== PSMB9, Proteasome subunit beta type-9 in Homo sapiens (entries 1 to 241 of 723) ==

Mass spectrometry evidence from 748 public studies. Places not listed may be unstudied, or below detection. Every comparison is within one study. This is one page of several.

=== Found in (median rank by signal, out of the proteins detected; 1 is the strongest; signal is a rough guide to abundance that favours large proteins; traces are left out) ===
- CD8+ T cell clones; no. 230 of 2800 (1 study)
- mobilized peripheral blood CD34+ cells; no. 460 of 8300 (1 study)
- HEL cells; no. 420 of 5500 (1 study)
- rectal cancer; no. 370 of 4000 (1 study)
- CD8+ T cells; no. 320 of 2600 (3 studies, 260 to 540)
- B cells; no. 360 of 2900 (3 studies, 250 to 3600)
- lung adenocarcinoma cells; no. 520 of 5600 (3 studies, 500 to 1500)
- LP-1 cells; no. 660 of 8100 (1 study)
- leukemic stem/progenitor cells; no. 680 of 7800 (1 study)
- nasal secretions; no. 290 of 1400 (1 study)
- peripheral blood mononuclear cells; no. 600 of 5900 (5 studies, 160 to 2400)
- bone marrow; no. 480 of 3800 (2 studies, 430 to 540)
- vertebral bone marrow; no. 220 of 760 (1 study)
- head and neck squamous cell carcinoma tumor; no. 750 of 9200 (1 study)
- SCaBER cells; no. 580 of 5400 (1 study)
- lymphoma cell lines; no. 770 of 9100 (1 study)
- chronic lymphocytic leukemia cells; no. 500 of 3800 (3 studies, 200 to 760)
- vertebra bone marrow; no. 600 of 5400 (1 study)
- pelvis; no. 630 of 5400 (1 study)
- jejunum; no. 110 of 160 (1 study)
- sputum; no. 440 of 2600 (1 study)
- tumor interstitial fluid; no. 420 of 2200 (1 study)
- olfactory mucosa; no. 520 of 3300 (1 study)
- umbilical cord blood; no. 420 of 2200 (1 study)
- CD8+ CAR-T cells; no. 720 of 6400 (1 study)
- T cells; no. 580 of 3700 (7 studies, 150 to 1000)
- AML cells; no. 740 of 6000 (3 studies, 720 to 1700)
- mature monocyte-derived dendritic cells (Homo sapiens with human herpesvirus 2); no. 600 of 3800 (1 study)
- vertebra; no. 740 of 5700 (1 study)
- OPM-2 cells; no. 900 of 8100 (1 study)
- regulatory T cells; no. 580 of 3100 (1 study)
- mature monocyte-derived dendritic cells; no. 660 of 3800 (1 study)
- liver metastasis; no. 900 of 7000 (1 study)
- CD3+ T cells; no. 600 of 3100 (1 study)
- tear fluid; no. 530 of 2400 (7 studies, 290 to 1000)
- AML blasts; no. 830 of 5800 (2 studies, 500 to 1200)
- monocyte-derived mature dendritic cells (Homo sapiens with Human alphaherpesvirus 1); no. 680 of 3900 (1 study)
- pancreatic cancer cell lines; no. 660 of 3500 (1 study)
- monocyte-derived mature dendritic cells; no. 700 of 3900 (1 study)
- memory T cells; no. 830 of 5500 (1 study)
- pelvis bone marrow; no. 840 of 5500 (1 study)
- NCI-H2030 cells; no. 910 of 6500 (2 studies, 520 to 1300)
- A2780 cells; no. 900 of 6100 (4 studies, 820 to 5400)
- naive T cells; no. 850 of 5400 (1 study)
- CD4+ T cells; no. 840 of 5200 (4 studies, 480 to 2000)
- macrophages; no. 700 of 3600 (2 studies, 660 to 740)
- mature monocyte-derived dendritic cells (Homo sapiens with human herpesvirus 1); no. 730 of 3800 (1 study)
- monocyte-derived mature dendritic cells (Homo sapiens with Human alphaherpesvirus 2); no. 740 of 3900 (1 study)
- HMy2.C1R cells; no. 1000 of 7700 (1 study)
- gastric tumor tissue immune cells; no. 480 of 1600 (1 study)
- naive B cells; no. 710 of 3300 (2 studies, 300 to 1100)
- ocular surface; no. 490 of 1600 (1 study)
- BEAS-2B cells; no. 890 of 5100 (2 studies, 820 to 960)
- melanoma; no. 1100 of 7300 (3 studies, 580 to 1600)
- colorectal tumor; no. 810 of 4000 (5 studies, 600 to 1500)
- conventional CD4+ T cells; no. 700 of 3000 (1 study)
- blood neutrophils; no. 790 of 3800 (9 studies, middle half 610 to 1100)
- Ramos cells; no. 860 of 4500 (5 studies, 520 to 1700)
- Burkitt lymphoma tumor; no. 900 of 4900 (1 study)
- colon goblet cells; no. 1100 of 6800 (1 study)
- CA1 region of hippocampus; no. 960 of 5300 (1 study)
- intermediate monocytes; no. 860 of 4100 (1 study)
- SET-2 cells; no. 1000 of 5900 (1 study)
- induced regulatory T cells; no. 810 of 3500 (1 study)
- lung tumor; no. 950 of 4700 (5 studies, 760 to 2300)
- left ventricle myocardium; no. 740 of 2800 (1 study)
- A431 cells; no. 1100 of 6200 (4 studies, 870 to 2500)
- skull bone marrow; no. 920 of 4300 (1 study)
- pancreatic ductal adenocarcinoma xenograft (Homo sapiens with Mus musculus); no. 740 of 2800 (1 study)
- EGI-1 cells; no. 1100 of 5800 (1 study)
- SD-1 cells; no. 1100 of 5700 (1 study)
- breast tumor; no. 860 of 3500 (6 studies, 800 to 2000)
- SNU-475 cells; no. 470 of 1000 (1 study)
- ovarian tumor; no. 1200 of 7300 (3 studies, 920 to 2100)
- colorectal adenoma; no. 1100 of 5200 (2 studies, 1000 to 1100)
- MDA-MB-415 cells; no. 940 of 4000 (1 study)
- B-ALL cells; no. 630 of 1800 (1 study)
- H226 cells; no. 830 of 3100 (1 study)
- THP-1 cells; no. 980 of 4400 (15 studies, middle half 710 to 1400)
- intestine; no. 720 of 2400 (2 studies, 380 to 1100)
- cholangiocytes; no. 1300 of 7500 (1 study)
- CD34+ bone marrow cells; no. 970 of 4100 (1 study)
- SNU-387 cells; no. 1200 of 6300 (2 studies, 670 to 1700)
- THP-1 macrophages; no. 860 of 3200 (9 studies, middle half 750 to 1200)
- pancreatic tumor; no. 1100 of 5100 (4 studies, 920 to 2300)
- CD34+ hematopoietic stem/progenitor cells; no. 1300 of 7000 (1 study)
- skin tumor; no. 1200 of 6500 (1 study)
- metastatic pancreatic ductal adenocarcinoma tumor; no. 1300 of 7000 (1 study)
- duodenum; no. 560 of 1300 (2 studies, 390 to 740)
- HCC1937 cells; no. 990 of 4100 (1 study)
- tumor-associated macrophages; no. 1100 of 4700 (2 studies, 870 to 1300)
- semen; no. 660 of 1800 (1 study)
- intervertebral disc (Homo sapiens with Mycobacterium tuberculosis); no. 590 of 1400 (1 study)
- monocytes; no. 860 of 2900 (4 studies, 350 to 2700)
- monocyte-derived macrophages; no. 1000 of 4300 (9 studies, middle half 900 to 1200)
- colon submucosa/wall; no. 880 of 3000 (1 study)
- KG-1a cells; no. 1200 of 6000 (1 study)
- pericytes; no. 1300 of 6500 (1 study)
- colon; no. 1100 of 4300 (8 studies, middle half 910 to 1200)
- activated CD4+ T cells; no. 960 of 3400 (1 study)
- gingival crevicular fluid; no. 490 of 880 (1 study)
- THP-1 cells (Homo sapiens with Mycobacterium marinum); no. 920 of 3100 (1 study)
- tonsil; no. 990 of 3600 (2 studies, 820 to 1200)
- pancreatic stroma; no. 1200 of 5300 (1 study)
- CD4+CCR6+ T cells; no. 1200 of 5000 (1 study)
- thymus; no. 930 of 3100 (1 study)
- EBC-1 cells; no. 1400 of 7100 (1 study)
- skull; no. 1100 of 4200 (2 studies, 960 to 1200)
- ileum; no. 1000 of 3500 (1 study)
- upper respiratory tract swabs (Homo sapiens with Severe acute respiratory syndrome coronavirus 2); no. 590 of 1200 (1 study)
- tumor pericytes; no. 1300 of 5600 (1 study)
- aortic valve; no. 1100 of 3800 (1 study)
- CD4+ CAR-T cells; no. 1200 of 5100 (1 study)
- SW1463 cells; no. 1600 of 8600 (1 study)
- glioblastoma cells; no. 1400 of 6800 (4 studies, 1100 to 3100)
- NCI-H292 cells; no. 1300 of 6000 (1 study)
- KM12SM cells; no. 1400 of 6700 (1 study)
- peripheral blood leukemia cells; no. 1300 of 5600 (3 studies)
- SupT1 cells; no. 830 of 2300 (1 study)
- lymph node; no. 780 of 2000 (1 study)
- pericytes (Homo sapiens with Human immunodeficiency virus 1 with Severe acute respiratory syndrome coronavirus 2); no. 1400 of 6500 (1 study)
- tear fluid and conjunctival cells; no. 580 of 1100 (1 study)
- urinary bladder; no. 970 of 3100 (2 studies, 290 to 1600)
- olfactory bulb; no. 1000 of 3300 (1 study)
- thyroid gland; no. 1100 of 4000 (3 studies, 300 to 1300)
- circulating osteoprogenitor cells; no. 940 of 2900 (1 study)
- PNT1A cells; no. 1300 of 5300 (1 study)
- MM.1S cells; no. 1300 of 5600 (8 studies, middle half 1100 to 2300)
- small airway; no. 910 of 2600 (1 study)
- AMO-1 cells; no. 1300 of 5300 (1 study)
- terminal ileum; no. 700 of 1500 (1 study)
- stratum corneum; no. 1100 of 3500 (1 study)
- peripheral blood AML blasts; no. 1300 of 5500 (1 study)
- dermis; no. 900 of 2500 (2 studies, 440 to 1400)
- lymphoblastoid cells; no. 1100 of 3600 (2 studies)
- glomerulus; no. 900 of 2500 (2 studies, 600 to 1200)
- monocytes (Homo sapiens with Zika virus); no. 970 of 2800 (1 study)
- pericytes (Homo sapiens with Severe acute respiratory syndrome coronavirus 2); no. 1500 of 6500 (1 study)
- NCI-H23 cells; no. 1400 of 5400 (2 studies, 530 to 2200)
- HEL92.1.7 cells; no. 1400 of 5800 (1 study)
- LS1034 cells; no. 1700 of 7900 (1 study)
- gingival crevicular fluid (Homo sapiens with microbial community); no. 930 of 2500 (1 study)
- ME-1 cells; no. 1400 of 5800 (1 study)
- Capan-2 cells; no. 1300 of 4900 (1 study)
- distal colon; no. 760 of 1600 (1 study)
- mature scar; no. 720 of 1400 (1 study)
- temporal artery; no. 1200 of 4200 (1 study)
- dermal interstitial fluid; no. 690 of 1300 (1 study)
- monocyte-derived dendritic cells; no. 900 of 2100 (1 study)
- 786-O cells; no. 780 of 1600 (1 study)
- SeAx cells; no. 1100 of 3500 (1 study)
- Jurkat cells; no. 1500 of 6200 (17 studies, middle half 880 to 2100)
- HMEC-1 cells; no. 1100 of 3300 (1 study)
- proximal colon; no. 780 of 1600 (1 study)
- blood platelets; no. 860 of 1900 (2 studies, 840 to 890)
- NCH82 cells; no. 1000 of 2600 (1 study)
- KGN cells; no. 1300 of 4100 (3 studies, 900 to 1600)
- ALL-SIL cells; no. 1100 of 3300 (1 study)
- LOUCY cells; no. 1200 of 3600 (1 study)
- ascending colon; no. 960 of 2300 (1 study)
- Hs 766T cells; no. 980 of 2400 (2 studies, 910 to 1100)
- lung alveoli; no. 830 of 1700 (1 study)
- SK-MEL-2 cells; no. 1800 of 8000 (1 study)
- SaOS-2 cells; no. 1700 of 7000 (1 study)
- DKFZ-BT66 cells; no. 1500 of 5700 (1 study)
- lung; no. 1100 of 3100 (11 studies, middle half 960 to 1300)
- RS4;11 cells; no. 1600 of 5800 (1 study)
- bronchoalveolar lavage fluid; no. 900 of 1900 (4 studies, 320 to 1400)
- KG-1 cells; no. 1600 of 6000 (1 study)
- CHME3 cells; no. 1300 of 3800 (1 study)
- epithelium overlying fibroblastic foci; no. 1000 of 2500 (1 study)
- primary hepatocytes; no. 1500 of 5400 (2 studies, 1200 to 1900)
- PSN1 cells; no. 2000 of 8900 (1 study)
- skin; no. 1300 of 3600 (8 studies, middle half 1000 to 1500)
- NCI-H1975 cells; no. 1600 of 5500 (2 studies, 1100 to 2000)
- MOLT-4 cells; no. 1600 of 5600 (2 studies, 1500 to 1700)
- skin dermal-epidermal junction; no. 640 of 920 (1 study)
- neutrophils; no. 1200 of 3100 (4 studies, 500 to 1600)
- esophagus; no. 1600 of 5800 (3 studies, 1400 to 2200)
- H292 cells; no. 870 of 1700 (1 study)
- entorhinal cortex; no. 1500 of 4800 (1 study)
- bile; no. 970 of 2000 (2 studies, 940 to 1000)
- bone marrow leukemic blasts; no. 1000 of 2200 (1 study)
- osteoblasts; no. 1800 of 7100 (1 study)
- LN-18 cells; no. 1000 of 2300 (1 study)
- HGEK-16 gingival keratinocytes (Homo sapiens with Aggregatibacter aphrophilus); no. 1300 of 3300 (1 study)
- breast; no. 1800 of 6600 (2 studies, 1500 to 2100)
- CFPAC-1 cells; no. 1000 of 2200 (2 studies, 1000 to 1100)
- gastric tumor tissue; no. 850 of 1500 (1 study)
- SUM159PT cells; no. 1600 of 5600 (5 studies, 1300 to 2700)
- MD55A3 cells; no. 1900 of 7700 (1 study)
- P12-ICHIKAWA cells; no. 1300 of 3300 (1 study)
- HGEK-16 gingival keratinocytes (Homo sapiens with Aggregatibacter actinomycetemcomitans); no. 1300 of 3300 (1 study)
- Caki-1 cells; no. 1000 of 2200 (1 study)
- honeycomb cyst airway; no. 1300 of 3500 (1 study)
- HPB-ALL cells; no. 1300 of 3200 (1 study)
- uterine fluid; no. 1100 of 2400 (1 study)
- DAOY cells; no. 1700 of 5900 (2 studies, 710 to 2800)
- drain fluid; no. 870 of 1500 (1 study)
- meningioma; no. 1100 of 2100 (1 study)
- SW480 cells; no. 2000 of 7900 (5 studies, 1800 to 5000)
- HGEK-16 gingival keratinocytes (Homo sapiens with Aggregatibacter aphrophilus with Aggregatibacter actinomycetemcomitans); no. 1300 of 3300 (1 study)
- SKM-1 cells; no. 1800 of 6000 (1 study)
- EA.hy926 cells; no. 2000 of 7900 (2 studies, 1800 to 2300)
- SCC61 cells; no. 1300 of 3300 (1 study)
- trophectoderm stem cells; no. 1300 of 3000 (1 study)
- HFF-1 cells (Homo sapiens with Human betaherpesvirus 5); no. 1600 of 5100 (1 study)
- alveoli; no. 870 of 1400 (1 study)
- liver; no. 1600 of 4700 (19 studies, middle half 1400 to 1900)
- skin-derived mast cells; no. 1500 of 4100 (1 study)
- GAMG cells; no. 2000 of 7000 (2 studies, 1900 to 2000)
- KARPAS-45 cells; no. 1400 of 3400 (1 study)
- H4 cells; no. 1700 of 5100 (1 study)
- PL-21 cells; no. 1800 of 5700 (1 study)
- HPAF-II cells; no. 1200 of 2700 (3 studies, 490 to 1900)
- cardiac fibroblasts; no. 1500 of 3900 (1 study)
- RPMI-8226 cells; no. 1900 of 6200 (2 studies, 1100 to 2600)
- pancreas; no. 1700 of 5400 (4 studies, 84 to 3500)
- 3D bone model; no. 1400 of 3300 (1 study)
- oral squamous cell carcinoma; no. 1600 of 4600 (1 study)
- pancreatic tumor epithelium; no. 1400 of 3200 (1 study)
- subcutaneous adipose tissue; no. 1500 of 3900 (3 studies, 980 to 1800)
- SCC-25 cells; no. 1400 of 3300 (1 study)
- occipital artery; no. 1600 of 4200 (1 study)
- SW1990 cells; no. 2000 of 7000 (1 study)
- BT-20 cells; no. 1900 of 6000 (2 studies, 1000 to 2700)
- CCRF-CEM cells; no. 1500 of 3600 (1 study)
- adrenal gland; no. 1900 of 6300 (3 studies, 700 to 2800)
- SK-HEP-1 cells; no. 1500 of 3600 (1 study)
- MM6 cells; no. 1900 of 5900 (1 study)
- SK-MEL-147 cells; no. 2200 of 8000 (1 study)
- adipose tissue mast cells; no. 1400 of 3000 (1 study)
- mural thrombus; no. 1000 of 1700 (1 study)
- HSB-2 cells; no. 1400 of 3300 (1 study)
- MUTZ-3 cells; no. 1600 of 4200 (1 study)
- thyroid; no. 1100 of 2000 (2 studies, 1100 to 1200)
- bone marrow plasma cells; no. 1800 of 4900 (2 studies, 1600 to 1900)
- surgical drain fluid; no. 1000 of 1700 (1 study)
- exocrine pancreas parenchyma; no. 1900 of 5900 (1 study)
- PEER cells; no. 1500 of 3400 (1 study)
- gastric tumor stroma; no. 1000 of 1500 (1 study)